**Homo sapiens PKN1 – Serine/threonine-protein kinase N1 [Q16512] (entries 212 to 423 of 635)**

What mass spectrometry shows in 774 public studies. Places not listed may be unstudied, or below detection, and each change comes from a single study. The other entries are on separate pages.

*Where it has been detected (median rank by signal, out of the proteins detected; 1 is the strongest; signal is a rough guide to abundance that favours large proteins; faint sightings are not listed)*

- CD8+ CAR-T cells [#2400 of 6400 (1 study)]
- left ventricle [#2500 of 6700 (2 studies)]
- iPSC-derived cortical neurons [#2100 of 4600 (1 study)]
- HEL cells [#2300 of 5500 (1 study)]
- peripheral blood leukemia cells [#2300 of 5600 (3 studies, 1800 to 2600)]
- telencephalic organoids [#2400 of 5900 (1 study)]
- DKFZ-BT40 cells [#2300 of 5600 (1 study)]
- PEER cells [#1800 of 3400 (1 study)]
- Ewing sarcoma cells [#2700 of 7300 (1 study)]
- iPSC-derived neural cells [#2800 of 8300 (1 study)]
- HCT116 cells [#2400 of 6100 (22 studies, middle half 1900 to 2700)]
- cancer cell lines [#2600 of 6900 (2 studies, 2300 to 2900)]
- H460 cells [#2500 of 6500 (1 study)]
- A-498 cells [#2700 of 7400 (1 study)]
- lung tumor [#2500 of 6600 (3 studies, 2400 to 4100)]
- iPSC-derived macrophages [#2100 of 4500 (4 studies, 1300 to 2300)]
- hepatic stellate cells [#2500 of 6400 (1 study)]
- SIG-M5 cells [#2400 of 5800 (1 study)]
- colon cancer cells [#2500 of 6100 (1 study)]
- COR-L24 cells [#2900 of 8500 (1 study)]
- HEK293T cells [#2500 of 6300 (29 studies, middle half 1900 to 2900)]
- gingival fibroblasts (Homo sapiens with Human alphaherpesvirus 1) [#2300 of 5200 (1 study)]
- LGG275 astrocytoma cells [#2300 of 5300 (1 study)]
- Patu-T cells [#1700 of 2800 (1 study)]
- SW480 cells [#2700 of 7400 (6 studies, 790 to 3300)]
- microglia [#2700 of 7200 (1 study)]
- T24 cells [#2800 of 7700 (2 studies, 2700 to 2900)]
- induced pluripotent stem cells [#2800 of 7800 (13 studies, middle half 2500 to 3200)]
- HPB-ALL cells [#1800 of 3200 (1 study)]
- T-REx-293 cells [#2700 of 7100 (2 studies, 2400 to 3000)]
- VCaP cells [#2600 of 6300 (2 studies, 2300 to 2800)]
- thymus [#1800 of 3100 (1 study)]
- heart [#2200 of 4300 (2 studies, 1300 to 3000)]
- iPSC-derived neurons [#2700 of 6800 (6 studies, 1200 to 3500)]
- iPSC-derived astrocytes [#2700 of 6800 (2 studies, 2600 to 2900)]
- SUP-T1 cells [#1800 of 3100 (1 study)]
- TIG-3 cells [#2700 of 6700 (1 study)]
- MDA-MB-468 cells [#2500 of 5600 (5 studies, 1600 to 3900)]
- SK-N-SH cells (Homo sapiens with Severe acute respiratory syndrome coronavirus 2) [#2300 of 4600 (1 study)]
- HCCLM3 cells [#2500 of 5800 (1 study)]
- A549 cells (Homo sapiens with Influenza A virus) [#2800 of 7100 (4 studies, 2400 to 4200)]
- A375 cells [#2600 of 6100 (11 studies, middle half 2400 to 3200)]
- ECRF24 cells [#1900 of 3300 (1 study)]
- HFFF-TERT fibroblasts (Homo sapiens with Human betaherpesvirus 5) [#2900 of 7800 (1 study)]
- iPSC-derived endothelial cells [#2700 of 6700 (1 study)]
- trophoblast stem cells [#2200 of 4400 (1 study)]
- Burkitt lymphoma tumor [#2300 of 4900 (1 study)]
- melanoma [#2900 of 7400 (2 studies, 2500 to 3300)]
- iPSC-derived astrocytes (Homo sapiens with JC polyomavirus) [#2900 of 7600 (1 study)]
- dermal fibroblasts [#2600 of 5700 (8 studies, middle half 2200 to 2900)]
- SaOS-2 cells [#2800 of 7000 (1 study)]
- HFFF-TERT fibroblasts [#2800 of 6900 (2 studies, 2700 to 3000)]
- OV81.2 cells [#2900 of 7200 (1 study)]
- LX-2 cells [#2900 of 7300 (2 studies, 2500 to 3300)]
- liver [#2600 of 6100 (5 studies, 1800 to 4400)]
- MRC-5 cells [#2600 of 5900 (1 study)]
- PSN1 cells [#3200 of 8900 (1 study)]
- Caki-2 cells [#2000 of 3300 (1 study)]
- cerebral organoids [#2800 of 6800 (5 studies, 1600 to 3800)]
- PNT1A cells [#2500 of 5300 (1 study)]
- LP-1 cells [#3100 of 8100 (1 study)]
- OCI cells [#1800 of 2900 (1 study)]
- MO3.13 cells [#1900 of 3200 (1 study)]
- JHOC-5 cells [#2900 of 6900 (2 studies, 2600 to 3100)]
- D283 Med cells [#3400 of 9600 (1 study)]
- DAOY cells [#2700 of 5900 (2 studies, 2200 to 3100)]
- 293T cells (Homo sapiens with Severe acute respiratory syndrome coronavirus 2) [#3000 of 7600 (1 study)]
- cortical organoids [#2400 of 4900 (3 studies, 1900 to 2900)]
- intestine [#1800 of 2600 (1 study)]
- bone marrow plasma cells [#2400 of 4900 (2 studies, 2400 to 2500)]
- HFFF-TERT fibroblasts (Homo sapiens with human cytomegalovirus) [#2600 of 5800 (1 study)]
- MRC-5 cells (Homo sapiens with Simian adenovirus Y25 with Severe acute respiratory syndrome coronavirus 2) [#2700 of 5900 (1 study)]
- HFFF-TERT fibroblasts (Homo sapiens with Vaccinia virus) [#2900 of 6900 (2 studies, 2800 to 3000)]
- HaCaT cells (Homo sapiens with Human alphaherpesvirus 1) [#2800 of 6600 (1 study)]
- ovarian tumor [#3000 of 7300 (3 studies, 2800 to 3700)]
- ALL-SIL cells [#2000 of 3300 (1 study)]
- A549-ACE2 cells (Homo sapiens with Severe acute respiratory syndrome coronavirus 2) [#2500 of 5200 (3 studies, 2400 to 2700)]
- osteosarcoma cells [#3000 of 7100 (1 study)]
- THP-1 cells (Homo sapiens with Mycobacterium marinum) [#1900 of 3100 (1 study)]
- 293T cells [#3100 of 7600 (1 study)]
- K029A cells [#2900 of 6600 (1 study)]
- Ishikawa cells [#2900 of 6800 (1 study)]
- LM3 cells [#2600 of 5300 (1 study)]
- H441 cells [#3100 of 7700 (2 studies, 2500 to 3800)]
- BT-549 cells [#3000 of 7000 (3 studies, 2600 to 4300)]
- medulloblastoma [#3100 of 7700 (2 studies, 2000 to 4200)]
- iPSC-derived myoblasts [#2700 of 5700 (1 study)]
- A549-ACE2 cells (Homo sapiens with Severe acute respiratory syndrome-related coronavirus) [#2500 of 4800 (1 study)]
- retinal pigment epithelium [#3000 of 7100 (1 study)]
- 1BR3-hTERT cells [#3100 of 7400 (1 study)]
- UPMM2 cells [#2000 of 3000 (1 study)]
- circulating osteoprogenitor cells [#1900 of 2900 (1 study)]
- BJ-5ta cells [#2900 of 6400 (1 study)]
- dental pulp stem cells [#2400 of 4400 (1 study)]
- U251 cells [#2700 of 5400 (1 study)]
- pericytes [#2900 of 6500 (1 study)]
- A549-hACE2 cells (Homo sapiens with Severe acute respiratory syndrome coronavirus 2) [#3000 of 6700 (1 study)]
- osteoblasts [#3100 of 7100 (1 study)]
- Hs 578T cells [#2800 of 5600 (2 studies, 2400 to 3200)]
- bone marrow mesenchymal stem cells [#3100 of 7100 (1 study)]
- A2780 cells [#3200 of 7300 (3 studies, 2900 to 3300)]
- prostate cancer cells [#3600 of 9600 (1 study)]
- A549-ACE2 cells [#2700 of 5100 (3 studies, 2400 to 2800)]
- skeletal muscle [#2500 of 4600 (2 studies, 2200 to 2900)]
- MCF-7 cells [#3000 of 6500 (18 studies, middle half 2600 to 3500)]
- SK-BR-3 cells [#2800 of 5700 (2 studies, 2700 to 2900)]
- A549-hACE2 cells [#3100 of 6700 (1 study)]
- lentoid bodies [#3500 of 8700 (1 study)]
- hESC-derived organoids [#3200 of 7200 (1 study)]
- SK-N-BE(2) cells [#3000 of 6600 (2 studies, 2500 to 3600)]
- prostate tumor orthograft (Homo sapiens with Mus musculus) [#2000 of 3000 (1 study)]
- iPSC-derived neuronal cells [#3300 of 7600 (1 study)]
- BT40 cells [#2600 of 4600 (1 study)]
- PC-3 cells [#3200 of 7200 (6 studies, 2500 to 4200)]
- HFF-1 cells [#2800 of 5400 (3 studies, 2200 to 3000)]
- A549 cells [#3100 of 6700 (22 studies, middle half 2500 to 3300)]
- dermal microvascular endothelial cells [#3100 of 6700 (2 studies, 1500 to 4700)]
- pancreatic islets [#3200 of 6900 (1 study)]
- MAST109 cells [#3500 of 8700 (1 study)]
- prostate cancer organoids [#3200 of 7100 (1 study)]
- trophectoderm-like cells [#3500 of 8600 (1 study)]
- white matter [#3100 of 6900 (1 study)]
- acute myeloid leukemia cells [#2500 of 4300 (1 study)]
- CD34+ bone marrow cells [#2400 of 4100 (1 study)]
- proximal tubular epithelial cells [#3000 of 6400 (1 study)]
- MEL202 R625G-DEG cells [#3400 of 7900 (1 study)]
- coronary artery smooth muscle cells [#2400 of 3800 (1 study)]
- internal thoracic artery endothelial cells [#2100 of 3000 (1 study)]
- MelJuSo cells [#3100 of 6700 (1 study)]
- GAMG cells [#3200 of 7000 (2 studies, 3100 to 3300)]
- U2OS cells [#3300 of 7500 (8 studies, middle half 3000 to 4300)]
- valve interstitial cells [#3400 of 7600 (1 study)]
- pericytes (Homo sapiens with Severe acute respiratory syndrome coronavirus 2) [#3100 of 6500 (1 study)]
- MIA PaCa-2 cells [#3000 of 6100 (6 studies, 2600 to 3700)]
- pericytes (Homo sapiens with Human immunodeficiency virus 1 with Severe acute respiratory syndrome coronavirus 2) [#3100 of 6500 (1 study)]
- BT-20 cells [#3000 of 6000 (2 studies, 2600 to 3400)]
- bladder cancer cell lines [#2700 of 4900 (1 study)]
- cultured cancer cells [#3600 of 8300 (1 study)]
- PEO1 cells [#3100 of 6300 (1 study)]
- skeletal muscle myotubes [#2300 of 3400 (2 studies, 2100 to 2400)]
- OVCAR-8 cells [#3100 of 6300 (2 studies, 2800 to 3500)]
- SW620 cells [#3200 of 6800 (3 studies, 2500 to 3400)]
- NLF cells [#2400 of 3600 (1 study)]
- KGN cells [#2700 of 4600 (2 studies, 2600 to 2800)]
- fibroblasts (Homo sapiens with Murine respirovirus) [#3400 of 7300 (1 study)]
- exocrine pancreas parenchyma [#3100 of 5900 (1 study)]
- bone marrow mesenchymal stromal cells [#3000 of 5800 (1 study)]
- HFFF2 cells (Homo sapiens with Human betaherpesvirus 5) [#3300 of 6800 (1 study)]
- HT-29 cells [#3600 of 8300 (4 studies, 3000 to 4300)]
- NCI-H2030 cells [#3000 of 5600 (2 studies, 2300 to 3700)]
- RPTEC/TERT1 cells [#2500 of 4000 (1 study)]
- pancreatic cancer cells [#3400 of 7000 (2 studies, 2700 to 4000)]
- subcutaneous adipose tissue [#2500 of 3900 (1 study)]
- skin fibroblasts [#2600 of 4300 (6 studies, 1700 to 4500)]
- SKOV3-IP1 cells [#3200 of 6300 (1 study)]
- LPS141 cells [#3300 of 6600 (1 study)]
- HaCaT cells [#3700 of 8400 (3 studies, 3000 to 4200)]
- coronary artery endothelial cells [#2800 of 4800 (2 studies, 2700 to 2900)]
- metastatic pancreatic ductal adenocarcinoma tumor [#3400 of 7000 (1 study)]
- TT cells [#3700 of 8100 (1 study)]
- CaOV3 cells [#2900 of 5000 (1 study)]
- SK-MEL-28 cells [#4200 of 11000 (1 study)]
- DLD-1 cells [#3900 of 8900 (3 studies, 3200 to 3900)]
- prefrontal cortex [#3800 of 8500 (1 study)]
- SK-MEL-239 cells [#2800 of 4700 (1 study)]
- H1299 cells [#3500 of 7300 (3 studies, 2600 to 3800)]
- RKO cells [#3400 of 7000 (5 studies, 1900 to 3800)]
- cardiac organoids [#3300 of 6600 (1 study)]
- heart left ventricle [#3400 of 6800 (2 studies)]
- patient-derived tumoroids [#3400 of 6600 (1 study)]
- pancreatic stroma [#3000 of 5300 (1 study)]
- HCC1937 cells [#2600 of 4100 (1 study)]
- synovial fibroblasts [#3200 of 6000 (1 study)]
- myotubes [#2900 of 4800 (1 study)]
- ovarian carcinoma [#2800 of 4400 (1 study)]
- pluripotent stem cells [#3200 of 5600 (1 study)]
- Mast97 cells [#3900 of 8700 (1 study)]
- PANC-1 cells [#3700 of 7800 (3 studies, 3600 to 4500)]
- liver metastasis [#3600 of 7000 (1 study)]
- SUM159PT cells [#3200 of 5600 (4 studies, 2800 to 3800)]
- LS1034 cells [#3800 of 7900 (1 study)]
- articular chondrocytes [#3600 of 7200 (1 study)]
- fibroblasts (Homo sapiens with human cytomegalovirus) [#3500 of 6600 (1 study)]
- NCI-H292 cells [#3300 of 6000 (1 study)]
- U-87 MG cells [#3800 of 7900 (2 studies)]
- kidney [#3100 of 5200 (2 studies, 2700 to 3500)]
- KCNR cells [#4000 of 8700 (1 study)]
- mammary epithelial and breast cancer cell lines [#2800 of 4300 (1 study)]
- iPSC-derived cardiomyocytes [#4000 of 8800 (2 studies, 3600 to 4500)]
- MCF10A cells [#3700 of 7400 (3 studies, 2900 to 4200)]
- A673 cells [#3300 of 5900 (2 studies, 2700 to 4000)]
- Ewing sarcoma xenograft tumors (Homo sapiens with Mus musculus) [#3200 of 5600 (1 study)]
- MDA-MB-415 cells [#2800 of 4000 (1 study)]
- HLE-B3 cells [#3000 of 4600 (1 study)]
- AMO-1 cells [#3200 of 5300 (1 study)]
- KM12L4a cells [#3300 of 5600 (1 study)]
- SK-OV-3 cells [#3100 of 4900 (1 study)]
- exocrine pancreas [#3600 of 6700 (1 study)]
- NT2-D1 cells [#3000 of 4800 (1 study)]
- 22Rv1 cells [#3400 of 6000 (5 studies, 1800 to 3800)]
- T47D cells [#3300 of 5600 (5 studies, 2400 to 4300)]
- adrenal gland [#3700 of 6900 (2 studies, 3000 to 4300)]
- BE(2)-C cells [#3800 of 7400 (1 study)]
- thoracic aorta [#3600 of 6800 (1 study)]
- DU145 cells [#3500 of 6200 (2 studies)]
- blastocyst [#3400 of 5800 (1 study)]
- HepG2 cells [#4000 of 7800 (12 studies, middle half 3300 to 4700)]
- colon [#3500 of 5800 (2 studies, 2700 to 4200)]
- Caco-2 cells [#3800 of 7100 (2 studies, 3100 to 4500)]
- RCC4 cells [#3600 of 6300 (1 study)]
- KM12C cells [#3800 of 6800 (1 study)]
- KYSE-270 cells [#4200 of 8300 (1 study)]